**LOC100527568 (EF-hand domain-containing protein) in Glycine max [I1LGL7]**

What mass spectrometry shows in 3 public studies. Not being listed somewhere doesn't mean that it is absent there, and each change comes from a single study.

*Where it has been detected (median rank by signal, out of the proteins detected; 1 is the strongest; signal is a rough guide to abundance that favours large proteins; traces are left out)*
* seed  rank 410 of 3500 (1 study)
* leaf  rank 550 of 1900 (1 study)
* alternative protein food  rank 850 of 4300 (1 study)